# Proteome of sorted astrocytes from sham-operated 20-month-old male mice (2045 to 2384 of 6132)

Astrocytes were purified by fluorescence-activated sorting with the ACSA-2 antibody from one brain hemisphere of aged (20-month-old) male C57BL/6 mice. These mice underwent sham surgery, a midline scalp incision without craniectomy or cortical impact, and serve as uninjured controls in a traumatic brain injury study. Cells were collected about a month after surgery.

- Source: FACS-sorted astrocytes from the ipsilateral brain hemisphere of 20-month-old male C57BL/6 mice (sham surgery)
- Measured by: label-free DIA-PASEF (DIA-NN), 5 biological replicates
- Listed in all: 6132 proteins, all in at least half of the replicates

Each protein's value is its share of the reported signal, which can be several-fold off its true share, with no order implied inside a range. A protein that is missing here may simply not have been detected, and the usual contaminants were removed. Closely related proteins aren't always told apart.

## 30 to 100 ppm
{"gene": "Abce1", "name": "ATP-binding cassette sub-family E member 1"}
{"gene": "Acaca", "name": "Acetyl-CoA carboxylase 1"}
{"gene": "Acad12", "name": "Acyl-Coenzyme A dehydrogenase family, member 12"}
{"gene": "Adsl", "name": "Adenylosuccinate lyase"}
{"gene": "Adss2", "name": "Adenylosuccinate synthetase isozyme 2"}
{"gene": "Afg1l", "name": "AFG1-like ATPase"}
{"gene": "Ago1", "name": "Protein argonaute-1"}
{"gene": "Agpat5", "name": "1-acyl-sn-glycerol-3-phosphate acyltransferase epsilon"}
{"gene": "Agt", "name": "Angiotensinogen"}
{"gene": "Aimp1", "name": "Aminoacyl tRNA synthase complex-interacting multifunctional protein 1"}
{"gene": "Akap7", "name": "A-kinase anchor protein 7 isoform gamma"}
{"gene": "Akr1e2", "name": "1,5-anhydro-D-fructose reductase"}
{"gene": "Alad", "name": "Delta-aminolevulinic acid dehydratase"}
{"gene": "Anxa1", "name": "Annexin A1"}
{"gene": "Anxa11", "name": "Annexin A11"}
{"gene": "Anxa4", "name": "Annexin A4"}
{"gene": "Ap1m1", "name": "AP-1 complex subunit mu-1"}
{"gene": "Apeh", "name": "Acylamino-acid-releasing enzyme"}
{"gene": "Apip", "name": "Methylthioribulose-1-phosphate dehydratase"}
{"gene": "Aplp1", "name": "Amyloid beta precursor like protein 1"}
{"gene": "Apool", "name": "MICOS complex subunit Mic27"}
{"gene": "Appl1", "name": "DCC-interacting protein 13-alpha"}
{"gene": "Aprt", "name": "Adenine phosphoribosyltransferase"}
{"gene": "Aqr", "name": "RNA helicase aquarius"}
{"gene": "Arfrp1", "name": "ADP-ribosylation factor-related protein 1"}
{"gene": "Arid1a", "name": "AT-rich interactive domain-containing protein 1A"}
{"gene": "Arl2", "name": "ADP-ribosylation factor-like protein 2"}
{"gene": "Arl8a", "name": "ADP-ribosylation factor-like protein 8A"}
{"gene": "Arl8b", "name": "ADP-ribosylation factor-like protein 8B"}
{"gene": "Armc1", "name": "Armadillo repeat-containing protein 1"}
{"gene": "Arpc5l", "name": "Actin-related protein 2/3 complex subunit 5-like protein"}
{"gene": "Arpin", "name": "Arpin"}
{"gene": "Arsa", "name": "Arylsulfatase A"}
{"gene": "Arvcf", "name": "Splicing regulator ARVCF"}
{"gene": "Atp5if1", "name": "ATPase inhibitor, mitochondrial"}
{"gene": "Atp6ap2", "name": "Renin receptor"}
{"gene": "Atp6v0a2", "name": "V-type proton ATPase 116 kDa subunit a 2"}
{"gene": "Atrx", "name": "Transcriptional regulator ATRX"}
{"gene": "Atxn7l3b", "name": "Ataxin-7-like protein 3B"}
{"gene": "B3gat3", "name": "Galactosylgalactosylxylosylprotein 3-beta-glucuronosyltransferase 3"}
{"gene": "B4gat1", "name": "Beta-1,4-glucuronyltransferase 1"}
{"gene": "Bag3", "name": "BAG family molecular chaperone regulator 3"}
{"gene": "Bag6", "name": "Large proline-rich protein BAG6"}
{"gene": "Bet1", "name": "BET1 homolog"}
{"gene": "Bles03", "name": "UPF0696 protein C11orf68 homolog"}
{"gene": "Bola1", "name": "BolA-like protein 1"}
{"gene": "Caap1", "name": "Caspase activity and apoptosis inhibitor 1"}
{"gene": "Cacna2d2", "name": "Voltage-dependent calcium channel subunit alpha-2/delta-2"}
{"gene": "Cadm4", "name": "Cell adhesion molecule 4"}
{"gene": "Calb1", "name": "Calbindin"}
{"gene": "Cask", "name": "Peripheral plasma membrane protein CASK"}
{"gene": "Cavin1", "name": "Caveolae-associated protein 1"}
{"gene": "Cbln4", "name": "Cerebellin-4"}
{"gene": "Cbr4", "name": "3-oxoacyl-[acyl-carrier-protein] reductase"}
{"gene": "Cbx5", "name": "Chromobox protein homolog 5"}
{"gene": "Ccdc33", "name": "Coiled-coil domain-containing protein 33"}
{"gene": "Ccdc6", "name": "Coiled-coil domain-containing protein 6"}
{"gene": "Cfap36", "name": "Cilia- and flagella-associated protein 36"}
{"gene": "Cggbp1", "name": "CGG triplet repeat-binding protein 1"}
{"gene": "Champ1", "name": "Chromosome alignment-maintaining phosphoprotein 1"}
{"gene": "Chm", "name": "Rab proteins geranylgeranyltransferase component A 1"}
{"gene": "Chp1", "name": "Calcineurin B homologous protein 1"}
{"gene": "Chst1", "name": "Carbohydrate sulfotransferase 1"}
{"gene": "Clic1", "name": "Chloride intracellular channel protein 1"}
{"gene": "Clptm1", "name": "Putative lipid scramblase CLPTM1"}
{"gene": "Cmtm5", "name": "CKLF-like MARVEL transmembrane domain-containing protein 5"}
{"gene": "Cntnap5c/Cntnap5b", "name": "Contactin-associated protein like 5-3"}
{"gene": "Coa7", "name": "Cytochrome c oxidase assembly factor 7"}
{"gene": "Col1a1", "name": "Collagen alpha-1(I) chain"}
{"gene": "Col1a2", "name": "Collagen alpha-2(I) chain"}
{"gene": "Coro7", "name": "Coronin-7"}
{"gene": "Cox4i2", "name": "Cytochrome c oxidase subunit 4 isoform 2, mitochondrial"}
{"gene": "Cpd", "name": "Carboxypeptidase D"}
{"gene": "Cpq", "name": "Carboxypeptidase Q"}
{"gene": "Cr1l", "name": "Complement component receptor 1-like protein"}
{"gene": "Creld2", "name": "Protein disulfide isomerase Creld2"}
{"gene": "Cryzl1", "name": "Quinone oxidoreductase-like protein 1"}
{"gene": "Csnk2a2", "name": "Casein kinase II subunit alpha'"}
{"gene": "Cstf1", "name": "Cleavage stimulation factor subunit 1"}
{"gene": "Cstf3", "name": "Cleavage stimulation factor subunit 3"}
{"gene": "Ctbp2", "name": "C-terminal-binding protein 2"}
{"gene": "Dcaf7", "name": "DDB1- and CUL4-associated factor 7"}
{"gene": "Ddhd1", "name": "Phospholipase DDHD1"}
{"gene": "Ddx21", "name": "Nucleolar RNA helicase 2"}
{"gene": "Ddx42", "name": "ATP-dependent RNA helicase DDX42"}
{"gene": "Ddx6", "name": "Probable ATP-dependent RNA helicase DDX6"}
{"gene": "Desi1", "name": "Desumoylating isopeptidase 1"}
{"gene": "Dkc1", "name": "H/ACA ribonucleoprotein complex subunit DKC1"}
{"gene": "Dlg1", "name": "Disks large homolog 1"}
{"gene": "Dmac2l", "name": "ATP synthase subunit s, mitochondrial"}
{"gene": "Dnah5", "name": "Dynein axonemal heavy chain 5"}
{"gene": "Dnajb1", "name": "DnaJ homolog subfamily B member 1"}
{"gene": "Dnajc24", "name": "DnaJ homolog subfamily C member 24"}
{"gene": "Dnajc8", "name": "DnaJ homolog subfamily C member 8"}
{"gene": "Dnm3", "name": "Dynamin-3"}
{"gene": "Dpp3", "name": "Dipeptidyl peptidase 3"}
{"gene": "Eif3h", "name": "Eukaryotic translation initiation factor 3 subunit H"}
{"gene": "Eif4g3", "name": "Eukaryotic translation initiation factor 4 gamma 3"}
{"gene": "Eif5", "name": "Eukaryotic translation initiation factor 5"}
{"gene": "Elmo2", "name": "Engulfment and cell motility protein 2"}
{"gene": "Elp4", "name": "Elongator complex protein 4"}
{"gene": "Emc4", "name": "ER membrane protein complex subunit 4"}
{"gene": "Eogt", "name": "EGF domain-specific O-linked N-acetylglucosamine transferase"}
{"gene": "Epn1", "name": "Epsin-1"}
{"gene": "Exosc2", "name": "Exosome complex component RRP4"}
{"gene": "Farsb", "name": "Phenylalanine--tRNA ligase beta subunit"}
{"gene": "Fgf2", "name": "Fibroblast growth factor 2"}
{"gene": "Folh1", "name": "Glutamate carboxypeptidase 2"}
{"gene": "Fut9", "name": "4-galactosyl-N-acetylglucosaminide 3-alpha-L-fucosyltransferase 9"}
{"gene": "Gabpa", "name": "GA-binding protein alpha chain"}
{"gene": "Galnt1", "name": "Polypeptide N-acetylgalactosaminyltransferase 1"}
{"gene": "Gcc2", "name": "GRIP and coiled-coil domain-containing protein 2"}
{"gene": "Gga1", "name": "ADP-ribosylation factor-binding protein GGA1"}
{"gene": "Glb1", "name": "Beta-galactosidase"}
{"gene": "Gnai3", "name": "Guanine nucleotide-binding protein G(i) subunit alpha-3"}
{"gene": "Gns", "name": "N-acetylglucosamine-6-sulfatase"}
{"gene": "Golph3", "name": "Golgi phosphoprotein 3"}
{"gene": "Gosr2", "name": "Golgi SNAP receptor complex member 2"}
{"gene": "Gpr107", "name": "Protein GPR107"}
{"gene": "Gsdma", "name": "Gasdermin-A"}
{"gene": "Gsto1", "name": "Glutathione S-transferase omega-1"}
{"gene": "Gtf3c4", "name": "General transcription factor 3C polypeptide 4"}
{"gene": "Guk1", "name": "Guanylate kinase"}
{"gene": "Hdgfl2", "name": "Hepatoma-derived growth factor-related protein 2"}
{"gene": "Hdhd3", "name": "Haloacid dehalogenase-like hydrolase domain-containing protein 3"}
{"gene": "Hgs", "name": "Hepatocyte growth factor-regulated tyrosine kinase substrate"}
{"gene": "Hip1r", "name": "Huntingtin-interacting protein 1-related protein"}
{"gene": "Hpcal1", "name": "Hippocalcin-like protein 1"}
{"gene": "Hs1bp3", "name": "HCLS1-binding protein 3"}
{"gene": "Iars1", "name": "Isoleucine--tRNA ligase, cytoplasmic"}
{"gene": "Ifit3", "name": "Interferon-induced protein with tetratricopeptide repeats 3"}
{"gene": "Iigp1", "name": "Interferon-inducible GTPase 1"}
{"gene": "Ik", "name": "Protein Red"}
{"gene": "Ilkap", "name": "Integrin-linked kinase-associated serine/threonine phosphatase 2C"}
{"gene": "Ina", "name": "Alpha-internexin"}
{"gene": "Itga6", "name": "Integrin alpha-6"}
{"gene": "Jam3", "name": "Junctional adhesion molecule C"}
{"gene": "Kars1", "name": "Lysine--tRNA ligase"}
{"gene": "Kif13b", "name": "Kinesin family member 13B"}
{"gene": "Kif1c", "name": "Kinesin-like protein KIF1C"}
{"gene": "Klc1", "name": "Kinesin light chain 1"}
{"gene": "Kpna4", "name": "Importin subunit alpha-3"}
{"gene": "Krt19", "name": "Keratin, type I cytoskeletal 19"}
{"gene": "Kyat1", "name": "Kynurenine--oxoglutarate transaminase 1"}
{"gene": "Lancl1", "name": "Glutathione S-transferase LANCL1"}
{"gene": "Lancl2", "name": "LanC-like protein 2"}
{"gene": "Ldah", "name": "Lipid droplet-associated hydrolase"}
{"gene": "Limch1", "name": "LIM and calponin homology domains-containing protein 1"}
{"gene": "Lims1", "name": "LIM and senescent cell antigen-like-containing domain protein 1"}
{"gene": "Lpcat3", "name": "Lysophospholipid acyltransferase 5"}
{"gene": "Lpp", "name": "Lipoma-preferred partner homolog"}
{"gene": "Mag", "name": "Myelin-associated glycoprotein"}
{"gene": "Mcts1", "name": "Malignant T-cell-amplified sequence 1"}
{"gene": "Mcu", "name": "Calcium uniporter protein, mitochondrial"}
{"gene": "Med30", "name": "Mediator of RNA polymerase II transcription subunit 30"}
{"gene": "Mia3", "name": "Transport and Golgi organization protein 1 homolog"}
{"gene": "Mink1", "name": "Misshapen-like kinase 1"}
{"gene": "Mpi", "name": "Mannose-6-phosphate isomerase"}
{"gene": "Mras", "name": "Ras-related protein M-Ras"}
{"gene": "Mrpl46", "name": "Large ribosomal subunit protein mL46"}
{"gene": "Mrps11", "name": "Small ribosomal subunit protein uS11m"}
{"gene": "Mrps23", "name": "Small ribosomal subunit protein mS23"}
{"gene": "Mrps26", "name": "Small ribosomal subunit protein mS26"}
{"gene": "Mtap", "name": "S-methyl-5'-thioadenosine phosphorylase"}
{"gene": "Mtch1", "name": "Mitochondrial carrier homolog 1"}
{"gene": "Mvd", "name": "Diphosphomevalonate decarboxylase"}
{"gene": "Mxra7", "name": "Matrix-remodeling-associated protein 7"}
{"gene": "Naa50", "name": "N-alpha-acetyltransferase 50"}
{"gene": "Nampt", "name": "Nicotinamide phosphoribosyltransferase"}
{"gene": "Nans", "name": "N-acetylneuraminate-9-phosphate synthase"}
{"gene": "Napb", "name": "Beta-soluble NSF attachment protein"}
{"gene": "Ndufaf4", "name": "NADH dehydrogenase [ubiquinone] 1 alpha subcomplex assembly factor 4"}
{"gene": "Nhlrc2", "name": "NHL repeat-containing protein 2"}
{"gene": "Nqo2", "name": "Ribosyldihydronicotinamide dehydrogenase [quinone]"}
{"gene": "Nudcd2", "name": "NudC domain-containing protein 2"}
{"gene": "Nudt16l1", "name": "Tudor-interacting repair regulator protein"}
{"gene": "Nudt5", "name": "ADP-sugar pyrophosphatase"}
{"gene": "Nup88", "name": "Nuclear pore complex protein Nup88"}
{"gene": "Ola1", "name": "Obg-like ATPase 1"}
{"gene": "Omg", "name": "Oligodendrocyte-myelin glycoprotein"}
{"gene": "Osbp", "name": "Oxysterol-binding protein 1"}
{"gene": "Oxsr1", "name": "Serine/threonine-protein kinase OSR1"}
{"gene": "Pacsin2", "name": "Protein kinase C and casein kinase substrate in neurons protein 2"}
{"gene": "Papss1", "name": "Bifunctional 3'-phosphoadenosine 5'-phosphosulfate synthase 1"}
{"gene": "Pcdh1", "name": "Protocadherin 1"}
{"gene": "Pcna", "name": "Proliferating cell nuclear antigen"}
{"gene": "Pdap1", "name": "28 kDa heat- and acid-stable phosphoprotein"}
{"gene": "Pdxp", "name": "Chronophin"}
{"gene": "Pgm2", "name": "Phosphopentomutase"}
{"gene": "Pgrmc2", "name": "Membrane-associated progesterone receptor component 2"}
{"gene": "Phyh", "name": "Phytanoyl-CoA dioxygenase, peroxisomal"}
{"gene": "Picalm", "name": "Phosphatidylinositol-binding clathrin assembly protein"}
{"gene": "Pik3r1", "name": "Phosphatidylinositol 3-kinase regulatory subunit alpha"}
{"gene": "Pip4k2b", "name": "Phosphatidylinositol 5-phosphate 4-kinase type-2 beta"}
{"gene": "Pip4k2c", "name": "Phosphatidylinositol 5-phosphate 4-kinase type-2 gamma"}
{"gene": "Pitpnb", "name": "Phosphatidylinositol transfer protein beta isoform"}
{"gene": "Plaa", "name": "Phospholipase A-2-activating protein"}
{"gene": "Plrg1", "name": "Pleiotropic regulator 1"}
{"gene": "Pmm2", "name": "Phosphomannomutase 2"}
{"gene": "Pnpla7", "name": "Patatin-like phospholipase domain-containing protein 7"}
{"gene": "Pnpt1", "name": "Polyribonucleotide nucleotidyltransferase 1, mitochondrial"}
{"gene": "Pofut2", "name": "GDP-fucose protein O-fucosyltransferase 2"}
{"gene": "Poldip2", "name": "Polymerase delta-interacting protein 2"}
{"gene": "Polr2b", "name": "DNA-directed RNA polymerase II subunit RPB2"}
{"gene": "Polr2d", "name": "DNA-directed RNA polymerase II subunit RPB4"}
{"gene": "Polr2g", "name": "DNA-directed RNA polymerase II subunit RPB7"}
{"gene": "Polr2h", "name": "DNA-directed RNA polymerases I, II, and III subunit RPABC3"}
{"gene": "Polr2i", "name": "DNA-directed RNA polymerase II subunit RPB9"}
{"gene": "Ppme1", "name": "Protein phosphatase methylesterase 1"}
{"gene": "Ppp1r14a", "name": "Protein phosphatase 1 regulatory subunit 14A"}
{"gene": "Ppp1r2", "name": "Protein phosphatase inhibitor 2"}
{"gene": "Ppp1r9b", "name": "Neurabin-2"}
{"gene": "Ppp2r5a", "name": "Serine/threonine-protein phosphatase 2A 56 kDa regulatory subunit alpha isoform"}
{"gene": "Ppp2r5d", "name": "Serine/threonine-protein phosphatase 2A 56 kDa regulatory subunit"}
{"gene": "Praf2", "name": "PRA1 family protein 2"}
{"gene": "Prex1", "name": "Phosphatidylinositol 3,4,5-trisphosphate-dependent Rac exchanger 1 protein"}
{"gene": "Prnp", "name": "Major prion protein"}
{"gene": "Prp4k", "name": "Serine/threonine-protein kinase PRP4 homolog"}
{"gene": "Prpf4", "name": "U4/U6 small nuclear ribonucleoprotein Prp4"}
{"gene": "Prps1", "name": "Ribose-phosphate pyrophosphokinase 1"}
{"gene": "Prrc2c", "name": "Protein PRRC2C"}
{"gene": "Psmd5", "name": "26S proteasome non-ATPase regulatory subunit 5"}
{"gene": "Psme3", "name": "Proteasome activator complex subunit 3"}
{"gene": "Psme3ip1", "name": "PSME3-interacting protein"}
{"gene": "Ptcd3", "name": "Small ribosomal subunit protein mS39"}
{"gene": "Ptpmt1", "name": "Phosphatidylglycerophosphatase and protein-tyrosine phosphatase 1"}
{"gene": "Ptrhd1", "name": "Putative peptidyl-tRNA hydrolase PTRHD1"}
{"gene": "Pts", "name": "6-pyruvoyl tetrahydrobiopterin synthase"}
{"gene": "Pycr2", "name": "Pyrroline-5-carboxylate reductase 2"}
{"gene": "Pzp", "name": "Pregnancy zone protein"}
{"gene": "Q3TTL0", "name": "Uncharacterized protein C3orf38 homolog"}
{"gene": "Q91WE4", "name": "UPF0729 protein C18orf32 homolog"}
{"gene": "Qrich1", "name": "Transcriptional regulator QRICH1"}
{"gene": "Rab8a", "name": "Ras-related protein Rab-8A"}
{"gene": "Rabep1", "name": "Rab GTPase-binding effector protein 1"}
{"gene": "Rabl3", "name": "Rab-like protein 3"}
{"gene": "Rars1", "name": "Arginine--tRNA ligase, cytoplasmic"}
{"gene": "Rbm12", "name": "RNA-binding protein 12"}
{"gene": "Rbm17", "name": "Splicing factor 45"}
{"gene": "Rbm42", "name": "RNA-binding protein 42"}
{"gene": "Rbm4b", "name": "RNA-binding protein 4B"}
{"gene": "Rcor3", "name": "REST corepressor 3"}
{"gene": "Rdh11", "name": "Retinol dehydrogenase 11"}
{"gene": "Rer1", "name": "Protein RER1"}
{"gene": "Rfc2", "name": "Replication factor C subunit 2"}
{"gene": "Rfx3", "name": "Transcription factor RFX3"}
{"gene": "Rheb", "name": "GTP-binding protein Rheb"}
{"gene": "Rilpl1", "name": "RILP-like protein 1"}
{"gene": "Rnf2", "name": "E3 ubiquitin-protein ligase RING2"}
{"gene": "Rnf214", "name": "RING finger protein 214"}
{"gene": "Rpa1", "name": "Replication protein A 70 kDa DNA-binding subunit"}
{"gene": "Rpl5", "name": "Large ribosomal subunit protein uL18"}
{"gene": "Rpl8", "name": "Large ribosomal subunit protein uL2"}
{"gene": "Rps11", "name": "Small ribosomal subunit protein uS17"}
{"gene": "S100a11", "name": "Protein S100-A11"}
{"gene": "Samhd1", "name": "Deoxynucleoside triphosphate triphosphohydrolase SAMHD1"}
{"gene": "Sap130", "name": "Histone deacetylase complex subunit SAP130"}
{"gene": "Sar1b", "name": "Small COPII coat GTPase SAR1B"}
{"gene": "Sat2", "name": "Thialysine N-epsilon-acetyltransferase"}
{"gene": "Scamp5", "name": "Secretory carrier-associated membrane protein 5"}
{"gene": "Scd1", "name": "Acyl-CoA desaturase 1"}
{"gene": "Sdsl", "name": "Serine dehydratase-like"}
{"gene": "Sec23ip", "name": "SEC23-interacting protein"}
{"gene": "Sec24c", "name": "SEC24 homolog C, COPII coat complex component"}
{"gene": "Sel1l", "name": "Protein sel-1 homolog 1"}
{"gene": "Selenbp2", "name": "Selenium-binding protein 2"}
{"gene": "Sh3glb2", "name": "Endophilin-B2"}
{"gene": "Slc13a5", "name": "Na(+)/citrate cotransporter"}
{"gene": "Slc14a1", "name": "Urea transporter 1"}
{"gene": "Slc35a4", "name": ""}
{"gene": "Slc35b2", "name": "Adenosine 3'-phospho 5'-phosphosulfate transporter 1"}
{"gene": "Smarca2", "name": "SWI/SNF-related matrix-associated actin-dependent regulator of chromatin subfamily A member 2"}
{"gene": "Smarcc1", "name": "SWI/SNF complex subunit SMARCC1"}
{"gene": "Smchd1", "name": "Structural maintenance of chromosomes flexible hinge domain-containing protein 1"}
{"gene": "Smim20", "name": "Small integral membrane protein 20"}
{"gene": "Smpd1", "name": "Sphingomyelin phosphodiesterase"}
{"gene": "Snap23", "name": "Synaptosomal-associated protein 23"}
{"gene": "Snf8", "name": "Vacuolar-sorting protein SNF8"}
{"gene": "Srek1", "name": "Splicing regulatory glutamine/lysine-rich protein 1"}
{"gene": "Srprb", "name": "Signal recognition particle receptor subunit beta"}
{"gene": "Stag1", "name": "Cohesin subunit SA-1"}
{"gene": "Stag2", "name": "Cohesin subunit SA-2"}
{"gene": "Stard7", "name": "StAR-related lipid transfer protein 7, mitochondrial"}
{"gene": "Stk39", "name": "STE20/SPS1-related proline-alanine-rich protein kinase"}
{"gene": "Sun1", "name": "SUN domain-containing protein 1"}
{"gene": "Swi5", "name": "DNA repair protein SWI5 homolog"}
{"gene": "Syap1", "name": "Synapse-associated protein 1"}
{"gene": "Sympk", "name": "Symplekin"}
{"gene": "Tax1bp3", "name": "Tax1-binding protein 3"}
{"gene": "Tbc1d15", "name": "TBC1 domain family member 15"}
{"gene": "Tcerg1", "name": "Transcription elongation regulator 1"}
{"gene": "Terf2ip", "name": "Telomeric repeat-binding factor 2-interacting protein 1"}
{"gene": "Thoc7", "name": "THO complex subunit 7 homolog"}
{"gene": "Timm21", "name": "Mitochondrial import inner membrane translocase subunit Tim21"}
{"gene": "Tiprl", "name": "TIP41-like protein"}
{"gene": "Tkfc", "name": "Triokinase/FMN cyclase"}
{"gene": "Tmed5", "name": "Transmembrane emp24 domain-containing protein 5"}
{"gene": "Tmem229a", "name": "Transmembrane protein 229A"}
{"gene": "Tmem254", "name": "Transmembrane protein 254"}
{"gene": "Tmem43", "name": "Transmembrane protein 43"}
{"gene": "Tmlhe", "name": "Trimethyllysine dioxygenase, mitochondrial"}
{"gene": "Tmod3", "name": "Tropomodulin-3"}
{"gene": "Tomm20", "name": "Mitochondrial import receptor subunit TOM20 homolog"}
{"gene": "Tomm40", "name": "Mitochondrial import receptor subunit TOM40 homolog"}
{"gene": "Tomm5", "name": "Mitochondrial import receptor subunit TOM5 homolog"}
{"gene": "Tp53bp1", "name": "TP53-binding protein 1"}
{"gene": "Tpm2", "name": "Tropomyosin beta chain"}
{"gene": "Trappc9", "name": "Trafficking protein particle complex subunit 9"}
{"gene": "Trps1", "name": "Zinc finger transcription factor Trps1"}
{"gene": "Tsc22d4", "name": "TSC22 domain family protein 4"}
{"gene": "Tsfm", "name": "Elongation factor Ts, mitochondrial"}
{"gene": "Tsga10", "name": "Testis-specific gene 10 protein"}
{"gene": "Tsnax", "name": "Translin-associated protein X"}
{"gene": "Ttc36", "name": "Tetratricopeptide repeat protein 36"}
{"gene": "Ubac1", "name": "Ubiquitin-associated domain-containing protein 1"}
{"gene": "Uchl5", "name": "Ubiquitin carboxyl-terminal hydrolase isozyme L5"}
{"gene": "Uckl1", "name": "Uridine-cytidine kinase-like 1"}
{"gene": "Ufd1", "name": "Ubiquitin recognition factor in ER-associated degradation protein 1"}
{"gene": "Ufl1", "name": "E3 UFM1-protein ligase 1"}
{"gene": "Ugt1a1", "name": "UDP-glucuronosyltransferase 1A1"}
{"gene": "Ulk4", "name": "Serine/threonine-protein kinase ULK4"}
{"gene": "Uqcc1", "name": "Ubiquinol-cytochrome c reductase complex assembly factor 1"}
{"gene": "Uqcc2", "name": "Ubiquinol-cytochrome c reductase complex assembly factor 2"}
{"gene": "Usp4", "name": "Ubiquitin carboxyl-terminal hydrolase 4"}
{"gene": "Vamp3", "name": "Vesicle-associated membrane protein 3"}
{"gene": "Vars2", "name": "Valine--tRNA ligase, mitochondrial"}
{"gene": "Vmp1", "name": "Vacuole membrane protein 1"}
{"gene": "Vps11", "name": "Vacuolar protein sorting-associated protein 11 homolog"}
{"gene": "Vwa8", "name": "von Willebrand factor A domain-containing protein 8"}
{"gene": "Wdr82", "name": "WD repeat-containing protein 82"}
{"gene": "Wnk1", "name": "Serine/threonine-protein kinase WNK1"}
{"gene": "Wtap", "name": "Pre-mRNA-splicing regulator WTAP"}
{"gene": "Xrn2", "name": "5'-3' exoribonuclease 2"}
{"gene": "Yars1", "name": "Tyrosine--tRNA ligase, cytoplasmic"}
{"gene": "Ybx1", "name": "Y-box-binding protein 1"}
{"gene": "Yy1", "name": "Transcriptional repressor protein YY1"}
{"gene": "Zbtb4", "name": "Zinc finger and BTB domain-containing protein 4"}
{"gene": "Zbtb8os", "name": "Protein archease"}
{"gene": "Zfp638", "name": "Zinc finger protein 638"}
{"gene": "Zfr", "name": "Zinc finger RNA-binding protein"}